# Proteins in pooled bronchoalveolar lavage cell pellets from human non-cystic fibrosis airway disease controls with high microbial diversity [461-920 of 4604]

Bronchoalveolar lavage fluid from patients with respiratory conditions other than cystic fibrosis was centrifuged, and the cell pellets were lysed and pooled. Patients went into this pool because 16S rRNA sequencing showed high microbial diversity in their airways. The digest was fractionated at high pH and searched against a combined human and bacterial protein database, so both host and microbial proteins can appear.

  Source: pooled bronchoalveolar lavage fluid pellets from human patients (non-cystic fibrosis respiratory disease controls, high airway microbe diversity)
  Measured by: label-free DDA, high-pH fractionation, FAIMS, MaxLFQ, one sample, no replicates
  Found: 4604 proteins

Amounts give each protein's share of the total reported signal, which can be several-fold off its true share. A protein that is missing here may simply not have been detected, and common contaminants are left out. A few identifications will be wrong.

gene	protein_name	abundance (%)
CCDC170	Coiled-coil domain-containing protein 170	0.019
HADH	Hydroxyacyl-coenzyme A dehydrogenase, mitochondrial	0.019
GSTK1	Glutathione S-transferase kappa 1	0.019
PLTP	Phospholipid transfer protein	0.019
PTPRC	Receptor-type tyrosine-protein phosphatase C	0.019
COPA	Coatomer subunit alpha	0.019
RAB7A	Ras-related protein Rab-7a	0.019
BSG	Basigin	0.019
ARPC3	Actin-related protein 2/3 complex subunit 3	0.019
SUCLG2	Succinate--CoA ligase [GDP-forming] subunit beta, mitochondrial	0.019
MGST2	Microsomal glutathione S-transferase 2	0.019
TMEM43	Transmembrane protein 43	0.019
PAFAH1B3	Platelet-activating factor acetylhydrolase IB subunit alpha1	0.019
SDHA	Succinate dehydrogenase [ubiquinone] flavoprotein subunit, mitochondrial	0.018
ZG16B	Pancreatic adenocarcinoma up-regulated factor	0.018
S100A11	Protein S100-A11	0.018
COMT	Catechol O-methyltransferase	0.018
CCT8	T-complex protein 1 subunit theta	0.018
KIF5B	Kinesin-1 heavy chain	0.018
SOD2	Superoxide dismutase [Mn], mitochondrial	0.018
RAB11FIP1	Rab11 family-interacting protein 1	0.018
PRKCD	Protein kinase C delta type	0.018
IGHV4-59	Immunoglobulin heavy variable 4-59	0.018
PNP	Purine nucleoside phosphorylase	0.018
LGALS1	Galectin-1	0.018
HPR	Haptoglobin-related protein	0.018
PABPC1	Polyadenylate-binding protein 1	0.018
GPD2	Glycerol-3-phosphate dehydrogenase, mitochondrial	0.018
SPCS3	Signal peptidase complex subunit 3	0.018
APOB	Apolipoprotein B-100	0.018
STXBP2	Syntaxin-binding protein 2	0.018
COX7A2	Cytochrome c oxidase subunit 7A2, mitochondrial	0.018
SUN2	SUN domain-containing protein 2	0.018
NDUFA9	NADH dehydrogenase [ubiquinone] 1 alpha subcomplex subunit 9, mitochondrial	0.018
CD14	Monocyte differentiation antigen CD14	0.018
GGCT	Gamma-glutamylcyclotransferase	0.017
ESD	S-formylglutathione hydrolase	0.017
SDCBP	Syntenin-1	0.017
RPL13	Large ribosomal subunit protein eL13	0.017
RAB8A	Ras-related protein Rab-8A	0.017
RUVBL1	RuvB-like 1	0.017
DYNLRB2	Dynein light chain roadblock-type 2	0.017
MRC1	Macrophage mannose receptor 1	0.017
SLC3A2	Amino acid transporter heavy chain SLC3A2	0.017
ACLY	ATP-citrate synthase	0.017
RPL34	Large ribosomal subunit protein eL34	0.017
COX6A1	Cytochrome c oxidase subunit 6A1, mitochondrial	0.017
DPYSL2	Dihydropyrimidinase-related protein 2	0.017
MAPK3	Mitogen-activated protein kinase 3	0.017
XRCC5	X-ray repair cross-complementing protein 5	0.017
ACO1	Cytoplasmic aconitate hydratase	0.017
SNRPE	Small nuclear ribonucleoprotein E	0.017
EFHD2	EF-hand domain-containing protein D2	0.017
AKR1A1	Aldo-keto reductase family 1 member A1	0.017
RPL22	Large ribosomal subunit protein eL22	0.017
VAPA	Vesicle-associated membrane protein-associated protein A	0.017
PLD3	5'-3' exonuclease PLD3	0.017
AGPS	Alkyldihydroxyacetonephosphate synthase, peroxisomal	0.017
PCBP2	Poly(rC)-binding protein 2	0.017
SLC25A3	Solute carrier family 25 member 3	0.017
XRCC6	X-ray repair cross-complementing protein 6	0.017
EIF5A	Eukaryotic translation initiation factor 5A-1	0.017
CTSZ	Cathepsin Z	0.017
EEF1G	Elongation factor 1-gamma	0.017
MT-CO2	Cytochrome c oxidase subunit 2	0.017
FCER1G	High affinity immunoglobulin epsilon receptor subunit gamma	0.017
NME2	Nucleoside diphosphate kinase B	0.017
ME2	NAD-dependent malic enzyme, mitochondrial	0.017
IGKV1-27	Immunoglobulin kappa variable 1-27	0.016
EPHX1	Epoxide hydrolase 1	0.016
HNRNPA3	Heterogeneous nuclear ribonucleoprotein A3	0.016
LMBRD1	Lysosomal cobalamin transport escort protein LMBD1	0.016
SEPTIN7	Septin-7	0.016
SPATA18	Mitochondria-eating protein	0.016
CIMAP1B	Ciliary microtubule associated protein 1B	0.016
SCP2	Sterol carrier protein 2	0.016
CDC42	Cell division control protein 42 homolog	0.016
GLRX	Glutaredoxin-1	0.016
DNM2	Dynamin-2	0.016
TOR1AIP1	Torsin-1A-interacting protein 1	0.016
HINT2	Adenosine 5'-monophosphoramidase HINT2	0.016
FTH1	Ferritin heavy chain	0.016
PTTG1IP	Pituitary tumor-transforming gene 1 protein-interacting protein	0.016
RPS13	Small ribosomal subunit protein uS15	0.016
ARL3	ADP-ribosylation factor-like protein 3	0.016
RTCB	RNA-splicing ligase RtcB homolog	0.016
CRTAC1	Cartilage acidic protein 1	0.016
NDUFS8	NADH dehydrogenase [ubiquinone] iron-sulfur protein 8, mitochondrial	0.016
UBE2D3	Ubiquitin-conjugating enzyme E2 D3	0.016
EEF1D	Elongation factor 1-delta	0.016
AHCY	Adenosylhomocysteinase	0.016
STT3A	Dolichyl-diphosphooligosaccharide--protein glycosyltransferase subunit STT3A	0.016
CCT7	T-complex protein 1 subunit eta	0.016
NUDC	Nuclear migration protein nudC	0.016
ROPN1L	Ropporin-1-like protein	0.015
RPL14	Large ribosomal subunit protein eL14	0.015
MDH1	Malate dehydrogenase, cytoplasmic	0.015
GAA	Lysosomal alpha-glucosidase	0.015
UGGT1	UDP-glucose:glycoprotein glucosyltransferase 1	0.015
PRPS2	Ribose-phosphate pyrophosphokinase 2	0.015
ITPR3	Inositol 1,4,5-trisphosphate-gated calcium channel ITPR3	0.015
ATP5PF	ATP synthase peripheral stalk subunit F6, mitochondrial	0.015
RALB	Ras-related protein Ral-B	0.015
LAMP2	Lysosome-associated membrane glycoprotein 2	0.015
ERLIN2	Erlin-2	0.015
HRG	Histidine-rich glycoprotein	0.015
DBNL	Drebrin-like protein	0.015
RAB6A	Ras-related protein Rab-6A	0.015
NCF2	Neutrophil cytosol factor 2	0.015
ATIC	Bifunctional purine biosynthesis protein ATIC	0.015
TKFC	Triokinase/FMN cyclase	0.015
SNX2	Sorting nexin-2	0.015
HPX	Hemopexin	0.015
SCGB3A2	Secretoglobin family 3A member 2	0.015
UQCRQ	Cytochrome b-c1 complex subunit 8	0.015
MYH14	Myosin-14	0.015
TMEM109	Voltage-gated monoatomic cation channel TMEM109	0.015
VDAC3	Non-selective voltage-gated ion channel VDAC3	0.015
BST1	ADP-ribosyl cyclase/cyclic ADP-ribose hydrolase 2	0.015
F2	Prothrombin	0.015
RPS16	Small ribosomal subunit protein uS9	0.015
RHOA	Transforming protein RhoA	0.015
OSCP1	Protein OSCP1	0.015
RAB31	Ras-related protein Rab-31	0.015
PLIN3	Perilipin-3	0.015
KCTD12	BTB/POZ domain-containing protein KCTD12	0.015
CSK	Tyrosine-protein kinase CSK	0.015
ATP6V1C1	V-type proton ATPase subunit C 1	0.015
UBE2L6	Ubiquitin/ISG15-conjugating enzyme E2 L6	0.015
CCT6A	T-complex protein 1 subunit zeta	0.015
RTN4	Reticulon-4	0.015
S100A6	Protein S100-A6	0.015
RMDN3	Regulator of microtubule dynamics protein 3	0.015
TEKT3	Tektin-3	0.015
ESYT1	Extended synaptotagmin-1	0.014
SRSF6	Serine/arginine-rich splicing factor 6	0.014
PFN2	Profilin-2	0.014
STAT6	Signal transducer and activator of transcription 6	0.014
IFT27	Intraflagellar transport protein 27 homolog	0.014
EPRS1	Bifunctional glutamate/proline--tRNA ligase	0.014
ILK	Scaffold protein ILK	0.014
ARHGAP45	Rho GTPase-activating protein 45	0.014
MARS1	Methionine--tRNA ligase, cytoplasmic	0.014
PCYOX1	Prenylcysteine oxidase 1	0.014
NHERF1	Na(+)/H(+) exchange regulatory cofactor NHE-RF1	0.014
MMP9	Matrix metalloproteinase-9	0.014
STAT3	Signal transducer and activator of transcription 3	0.014
ACAA1	3-ketoacyl-CoA thiolase, peroxisomal	0.014
SCFD1	Sec1 family domain-containing protein 1	0.014
FCGR2A	Low affinity immunoglobulin gamma Fc region receptor II-a	0.014
SSR4	Translocon-associated protein subunit delta	0.014
KGD4	Alpha-ketoglutarate dehydrogenase component 4	0.014
ETHE1	Persulfide dioxygenase ETHE1, mitochondrial	0.014
CTSC	Dipeptidyl peptidase 1	0.014
BANF1	Barrier-to-autointegration factor	0.014
GPNMB	Transmembrane glycoprotein NMB	0.014
GRB2	Growth factor receptor-bound protein 2	0.014
ITGAX	Integrin alpha-X	0.014
RPS7	Small ribosomal subunit protein eS7	0.014
DYNLL1	Dynein light chain 1, cytoplasmic	0.014
C8B	Complement component C8 beta chain	0.014
NDUFB10	NADH dehydrogenase [ubiquinone] 1 beta subcomplex subunit 10	0.014
S100A4	Protein S100-A4	0.014
TARDBP	TAR DNA-binding protein 43	0.014
MYO1G	Unconventional myosin-Ig	0.014
PYGB	Glycogen phosphorylase, brain form	0.014
TCIRG1	V-type proton ATPase 116 kDa subunit a 3	0.014
CROCC2	Ciliary rootlet coiled-coil protein 2	0.014
ATP2A2	Sarcoplasmic/endoplasmic reticulum calcium ATPase 2	0.014
MSR1	Macrophage scavenger receptor types I and II	0.014
PRDX5	Peroxiredoxin-5, mitochondrial	0.014
CAPNS1	Calpain small subunit 1	0.014
ATP6V1A	V-type proton ATPase catalytic subunit A	0.014
POR	NADPH--cytochrome P450 reductase	0.014
PHGDH	D-3-phosphoglycerate dehydrogenase	0.014
FCGRT	IgG receptor FcRn large subunit p51	0.014
MSLN	Mesothelin	0.013
DNAH5	Dynein axonemal heavy chain 5	0.013
FLII	Protein flightless-1 homolog	0.013
EIF6	Eukaryotic translation initiation factor 6	0.013
FKBP1A	Peptidyl-prolyl cis-trans isomerase FKBP1A	0.013
HNRNPH1	Heterogeneous nuclear ribonucleoprotein H	0.013
PSMA2	Proteasome subunit alpha type-2	0.013
DLD	Dihydrolipoyl dehydrogenase, mitochondrial	0.013
RPN2	Dolichyl-diphosphooligosaccharide--protein glycosyltransferase subunit 2	0.013
NCL	Nucleolin	0.013
ATP6AP1	V-type proton ATPase subunit S1	0.013
COX7C	Cytochrome c oxidase subunit 7C, mitochondrial	0.013
CCT5	T-complex protein 1 subunit epsilon	0.013
UTRN	Utrophin	0.013
GALK1	Galactokinase	0.013
TMEM106B	Transmembrane protein 106B	0.013
IST1	IST1 homolog	0.013
PSMA1	Proteasome subunit alpha type-1	0.013
STAT1	Signal transducer and activator of transcription 1-alpha/beta	0.013
SH3BGRL3	SH3 domain-binding glutamic acid-rich-like protein 3	0.013
VWA5A	von Willebrand factor A domain-containing protein 5A	0.013
EMC10	ER membrane protein complex subunit 10	0.013
IGLV1-40	Immunoglobulin lambda variable 1-40	0.013
CD81	CD81 antigen	0.013
LSP1	Lymphocyte-specific protein 1	0.013
IDH1	Isocitrate dehydrogenase [NADP] cytoplasmic	0.013
TCP1	T-complex protein 1 subunit alpha	0.013
TNPO1	Transportin-1	0.013
HLA-DPB1	HLA class II histocompatibility antigen, DP beta 1 chain	0.013
AHSA1	Activator of 90 kDa heat shock protein ATPase homolog 1	0.013
HVCN1	Voltage-gated hydrogen channel 1	0.013
ELMO1	Engulfment and cell motility protein 1	0.013
SPINT1	Kunitz-type protease inhibitor 1	0.013
PGC	Gastricsin	0.013
YWHAG	14-3-3 protein gamma	0.013
MTAP	S-methyl-5'-thioadenosine phosphorylase	0.013
PRKAR2A	cAMP-dependent protein kinase type II-alpha regulatory subunit	0.013
NDUFAB1	Acyl carrier protein, mitochondrial	0.013
TMED5	Transmembrane emp24 domain-containing protein 5	0.013
GDI2	Rab GDP dissociation inhibitor beta	0.013
CNN2	Calponin-2	0.013
MICAL1	[F-actin]-monooxygenase MICAL1	0.013
USP5	Ubiquitin carboxyl-terminal hydrolase 5	0.013
ECHS1	Enoyl-CoA hydratase, mitochondrial	0.013
NARS1	Asparagine--tRNA ligase, cytoplasmic	0.013
LXN	Latexin	0.013
NPTN	Neuroplastin	0.012
FCGBP	IgGFc-binding protein	0.012
HNRNPU	Heterogeneous nuclear ribonucleoprotein U	0.012
RPS20	Small ribosomal subunit protein uS10	0.012
FH	Fumarate hydratase, mitochondrial	0.012
CAND1	Cullin-associated NEDD8-dissociated protein 1	0.012
RPS15A	Small ribosomal subunit protein uS8	0.012
RAB3D	Ras-related protein Rab-3D	0.012
HCK	Tyrosine-protein kinase HCK	0.012
ICAM1	Intercellular adhesion molecule 1	0.012
RSPH14	Radial spoke head 14 homolog	0.012
MLF2	Myeloid leukemia factor 2	0.012
PSMD8	26S proteasome non-ATPase regulatory subunit 8	0.012
CAPN1	Calpain-1 catalytic subunit	0.012
RAB10	Ras-related protein Rab-10	0.012
MTCH2	Mitochondrial carrier homolog 2	0.012
C4A	Complement C4-A	0.012
NOP58	Nucleolar protein 58	0.012
MCCC2	Methylcrotonoyl-CoA carboxylase beta chain, mitochondrial	0.012
ICAM3	Intercellular adhesion molecule 3	0.012
SCPEP1	Retinoid-inducible serine carboxypeptidase	0.012
PCK2	Phosphoenolpyruvate carboxykinase [GTP], mitochondrial	0.012
IMMT	MICOS complex subunit MIC60	0.012
TBXAS1	Thromboxane-A synthase	0.012
OLA1	Obg-like ATPase 1	0.012
PSMD7	26S proteasome non-ATPase regulatory subunit 7	0.012
TMEM263	Transmembrane protein 263	0.012
UGP2	UTP--glucose-1-phosphate uridylyltransferase	0.012
PSMD2	26S proteasome non-ATPase regulatory subunit 2	0.012
CCT3	T-complex protein 1 subunit gamma	0.012
ARHGEF1	Rho guanine nucleotide exchange factor 1	0.012
HLA-DQA1	HLA class II histocompatibility antigen, DQ alpha 1 chain	0.012
SRSF7	Serine/arginine-rich splicing factor 7	0.012
ATP1B3	Sodium/potassium-transporting ATPase subunit beta-3	0.012
PSMD6	26S proteasome non-ATPase regulatory subunit 6	0.012
NONO	Non-POU domain-containing octamer-binding protein	0.012
RPLP0	Large ribosomal subunit protein uL10	0.012
ACOT13	Acyl-coenzyme A thioesterase 13	0.012
LRP1	Prolow-density lipoprotein receptor-related protein 1	0.012
IGKV3-11	Immunoglobulin kappa variable 3-11	0.012
YWHAH	14-3-3 protein eta	0.012
ACADS	Short-chain specific acyl-CoA dehydrogenase, mitochondrial	0.011
SNRPD3	Small nuclear ribonucleoprotein Sm D3	0.011
DOCK2	Dedicator of cytokinesis protein 2	0.011
PRKAR1A	cAMP-dependent protein kinase type I-alpha regulatory subunit	0.011
ITGA5	Integrin alpha-5	0.011
TRADD	Tumor necrosis factor receptor type 1-associated DEATH domain protein	0.011
USO1	General vesicular transport factor p115	0.011
PRKDC	DNA-dependent protein kinase catalytic subunit	0.011
SET	Protein SET	0.011
ST13	Hsc70-interacting protein	0.011
LRPPRC	Leucine-rich PPR motif-containing protein, mitochondrial	0.011
DCTN1	Dynactin subunit 1	0.011
HSPH1	Heat shock protein 105 kDa	0.011
UNC13D	Protein unc-13 homolog D	0.011
PSMC3	26S proteasome regulatory subunit 6A	0.011
EHD4	EH domain-containing protein 4	0.011
ODAD4	Outer dynein arm-docking complex subunit 4	0.011
FABP4	Fatty acid-binding protein, adipocyte	0.011
CTSB	Cathepsin B	0.011
CPM	Carboxypeptidase M	0.011
RPL27A	Large ribosomal subunit protein uL15	0.011
ECHDC1	Ethylmalonyl-CoA decarboxylase	0.011
TEKT4	Tektin-4	0.011
IGHV3-72	Immunoglobulin heavy variable 3-72	0.011
VCL	Vinculin	0.011
UNC119B	Protein unc-119 homolog B	0.011
AP2B1	AP-2 complex subunit beta	0.011
SPART	Spartin	0.011
PCMT1	Protein-L-isoaspartate(D-aspartate) O-methyltransferase	0.011
CORO1B	Coronin-1B	0.011
LGALS9	Galectin-9	0.011
SRPRB	Signal recognition particle receptor subunit beta	0.011
SELENBP1	Methanethiol oxidase	0.011
RPS14	Small ribosomal subunit protein uS11	0.011
CAMK2D	Calcium/calmodulin-dependent protein kinase type II subunit delta	0.011
CPT1A	Carnitine O-palmitoyltransferase 1, liver isoform	0.011
IFT52	Intraflagellar transport protein 52 homolog	0.011
SSBP1	Single-stranded DNA-binding protein, mitochondrial	0.011
STX12	Syntaxin-12	0.011
ACP5	Tartrate-resistant acid phosphatase type 5	0.011
CFAP58	Cilia- and flagella-associated protein 58	0.011
HYOU1	Hypoxia up-regulated protein 1	0.011
SH3GLB1	Endophilin-B1	0.011
LMNB2	Lamin-B2	0.011
RPL4	Large ribosomal subunit protein uL4	0.011
C1QA	Complement C1q subcomponent subunit A	0.011
SEPTIN2	Septin-2	0.011
RPL5	Large ribosomal subunit protein uL18	0.011
ALDH3A2	Aldehyde dehydrogenase family 3 member A2	0.011
DSTN	Destrin	0.011
H2AZ1	Histone H2A.Z	0.011
THRAP3	Thyroid hormone receptor-associated protein 3	0.011
SNX5	Sorting nexin-5	0.011
SYK	Tyrosine-protein kinase SYK	0.011
RPL35A	Large ribosomal subunit protein eL33	0.011
TPD52L2	Tumor protein D54	0.011
FCHSD1	F-BAR and double SH3 domains protein 1	0.011
IFT57	Intraflagellar transport protein 57 homolog	0.011
MAGT1	Dolichyl-diphosphooligosaccharide--protein glycosyltransferase subunit MAGT1	0.011
COG2	Conserved oligomeric Golgi complex subunit 2	0.011
HNRNPA1	Heterogeneous nuclear ribonucleoprotein A1	0.011
CEACAM5	Cell adhesion molecule CEACAM5	0.011
EPS8L2	Epidermal growth factor receptor kinase substrate 8-like protein 2	0.011
CTSH	Pro-cathepsin H	0.011
ATP2A3	Sarcoplasmic/endoplasmic reticulum calcium ATPase 3	0.011
HK1	Hexokinase-1	0.011
RANBP1	Ran-specific GTPase-activating protein	0.011
RPL10	Large ribosomal subunit protein uL16	0.011
PSMA5	Proteasome subunit alpha type-5	0.011
OSTF1	Osteoclast-stimulating factor 1	0.011
SUSD2	Sushi domain-containing protein 2	0.011
ARPC5L	Actin-related protein 2/3 complex subunit 5-like protein	0.01
ACOT9	Acyl-coenzyme A thioesterase 9, mitochondrial	0.01
PPT1	Palmitoyl-protein thioesterase 1	0.01
IQGAP2	Ras GTPase-activating-like protein IQGAP2	0.01
AHCYL1	S-adenosylhomocysteine hydrolase-like protein 1	0.01
C4BPA	C4b-binding protein alpha chain	0.01
SLC27A3	Long-chain fatty acid transport protein 3	0.01
ARL6	ADP-ribosylation factor-like protein 6	0.01
ACP3	Prostatic acid phosphatase	0.01
DUSP3	Dual specificity protein phosphatase 3	0.01
MOGS	Mannosyl-oligosaccharide glucosidase	0.01
ADGRE5	Adhesion G protein-coupled receptor E5	0.01
AK2	Adenylate kinase 2, mitochondrial	0.01
EIF3CL	Eukaryotic translation initiation factor 3 subunit C-like protein	0.01
COLGALT1	Procollagen galactosyltransferase 1	0.01
PLCH1	1-phosphatidylinositol 4,5-bisphosphate phosphodiesterase eta-1	0.01
VPS35	Vacuolar protein sorting-associated protein 35	0.01
PTPRCAP	Protein tyrosine phosphatase receptor type C-associated protein	0.01
APOBR	Apolipoprotein B receptor	0.01
IGHG3	Immunoglobulin heavy constant gamma 3	0.01
IVD	Isovaleryl-CoA dehydrogenase, mitochondrial	0.01
CD163	Scavenger receptor cysteine-rich type 1 protein M130	0.01
ALOX5	Polyunsaturated fatty acid 5-lipoxygenase	0.01
DDX17	Probable ATP-dependent RNA helicase DDX17	0.01
LY6E	Lymphocyte antigen 6E	0.01
SRSF2	Serine/arginine-rich splicing factor 2	0.01
NDUFS1	NADH-ubiquinone oxidoreductase 75 kDa subunit, mitochondrial	0.01
SFPQ	Splicing factor, proline- and glutamine-rich	0.01
PTGR1	Prostaglandin reductase 1	0.01
GBP1	Guanylate-binding protein 1	0.01
FKBP15	FK506-binding protein 15	0.01
TAF15	TATA-binding protein-associated factor 2N	0.01
LUM	Lumican	0.01
SSR1	Translocon-associated protein subunit alpha	0.01
RAB5A	Ras-related protein Rab-5A	0.01
ODAD3	Outer dynein arm-docking complex subunit 3	0.01
EIF4A2	Eukaryotic initiation factor 4A-II	0.01
PSMA3	Proteasome subunit alpha type-3	0.01
APOD	Apolipoprotein D	0.0099
APOA2	Apolipoprotein A-II	0.0099
ERICH5	Glutamate-rich protein 5	0.0099
SLC2A3	Solute carrier family 2, facilitated glucose transporter member 3	0.0098
NCF4	Neutrophil cytosol factor 4	0.0098
SMS	Spermine synthase	0.0098
SAXO4	Stabilizer of axonemal microtubules 4	0.0098
HTATIP2	Protein HTATIP2	0.0098
GNG10	Guanine nucleotide-binding protein G(I)/G(S)/G(O) subunit gamma-10	0.0098
IGHG2	Immunoglobulin heavy constant gamma 2	0.0098
PPA1	Inorganic pyrophosphatase	0.0098
RPS29	Small ribosomal subunit protein uS14	0.0098
GLOD4	Glyoxalase domain-containing protein 4	0.0098
RPL21	Large ribosomal subunit protein eL21	0.0098
CHMP4B	Charged multivesicular body protein 4b	0.0098
TPPP3	Tubulin polymerization-promoting protein family member 3	0.0098
ACADM	Medium-chain specific acyl-CoA dehydrogenase, mitochondrial	0.0097
ADSL	Adenylosuccinate lyase	0.0097
STIM1	Stromal interaction molecule 1	0.0097
CFD	Complement factor D	0.0097
ACBD5	Acyl-CoA-binding domain-containing protein 5	0.0097
ATL3	Atlastin-3	0.0097
ELAVL1	ELAV-like protein 1	0.0097
TBCB	Tubulin-folding cofactor B	0.0097
AIMP1	Aminoacyl tRNA synthase complex-interacting multifunctional protein 1	0.0097
COPZ1	Coatomer subunit zeta-1	0.0097
C5	Complement C5	0.0097
SERPINA3	Alpha-1-antichymotrypsin	0.0097
SYNCRIP	Heterogeneous nuclear ribonucleoprotein Q	0.0096
FXR1	RNA-binding protein FXR1	0.0096
NPEPPS	Puromycin-sensitive aminopeptidase	0.0096
CCT2	T-complex protein 1 subunit beta	0.0096
PACRG	Parkin coregulated gene protein	0.0096
ACTR1A	Alpha-centractin	0.0096
TSG101	Tumor susceptibility gene 101 protein	0.0096
PSMC2	26S proteasome regulatory subunit 7	0.0096
ANK1	Ankyrin-1	0.0095
TRIM25	E3 ubiquitin/ISG15 ligase TRIM25	0.0095
C6	Complement component C6	0.0095
GOT2	Aspartate aminotransferase, mitochondrial	0.0095
B4GALT5	Beta-1,4-galactosyltransferase 5	0.0095
ARHGAP18	Rho GTPase-activating protein 18	0.0095
NDUFB5	NADH dehydrogenase [ubiquinone] 1 beta subcomplex subunit 5, mitochondrial	0.0095
SNX3	Sorting nexin-3	0.0095
NAP1L4	Nucleosome assembly protein 1-like 4	0.0094
UFC1	Ubiquitin-fold modifier-conjugating enzyme 1	0.0094
COASY	Bifunctional coenzyme A synthase	0.0094
FMNL1	Formin-like protein 1	0.0094
HSDL2	Hydroxysteroid dehydrogenase-like protein 2	0.0093
PAK2	Serine/threonine-protein kinase PAK 2	0.0093
MAPK1	Mitogen-activated protein kinase 1	0.0093
GNA13	Guanine nucleotide-binding protein subunit alpha-13	0.0093
SERPINF1	Pigment epithelium-derived factor	0.0093
NSF	Vesicle-fusing ATPase	0.0093
UBQLN1	Ubiquilin-1	0.0093
APBB1IP	Amyloid beta A4 precursor protein-binding family B member 1-interacting protein	0.0092
UFM1	Ubiquitin-fold modifier 1	0.0092
CYRIB	CYFIP-related Rac1 interactor B	0.0092
C1orf87	Uncharacterized protein C1orf87	0.0092
GNG5	Guanine nucleotide-binding protein G(I)/G(S)/G(O) subunit gamma-5	0.0092
APOL1	Apolipoprotein L1	0.0092
GIMAP4	GTPase IMAP family member 4	0.0092
PFKL	ATP-dependent 6-phosphofructokinase, liver type	0.0092
TM7SF3	Transmembrane 7 superfamily member 3	0.0092
DYNC2H1	Cytoplasmic dynein 2 heavy chain 1	0.0091
RPS19	Small ribosomal subunit protein eS19	0.0091
SMARCA5	SWI/SNF-related matrix-associated actin-dependent regulator of chromatin subfamily A member 5	0.0091
RPS6	Small ribosomal subunit protein eS6	0.0091
CIMIP2B	Ciliary microtubule inner protein 2B	0.0091
AK8	Adenylate kinase 8	0.0091
TXNL1	Thioredoxin-like protein 1	0.0091
AGT	Angiotensinogen	0.0091
MX2	Interferon-induced GTP-binding protein Mx2	0.0091
NAPA	Alpha-soluble NSF attachment protein	0.0091
VPS25	Vacuolar protein-sorting-associated protein 25	0.009
TMEM30A	Cell cycle control protein 50A	0.009
USP9X	Ubiquitin carboxyl-terminal hydrolase 9X	0.009
ATP1B1	Sodium/potassium-transporting ATPase subunit beta-1	0.009
SRI	Sorcin	0.009
SLC12A9	Solute carrier family 12 member 9	0.009
GYS1	Glycogen [starch] synthase, muscle	0.009
AIFM1	Apoptosis-inducing factor 1, mitochondrial	0.009
SQSTM1	Sequestosome-1	0.009
AP2M1	AP-2 complex subunit mu	0.009
CYB5R3	NADH-cytochrome b5 reductase 3	0.009
DNAH9	Dynein axonemal heavy chain 9	0.0089
QARS1	Glutamine--tRNA ligase	0.0089
TOMM70	Mitochondrial import receptor subunit TOM70	0.0089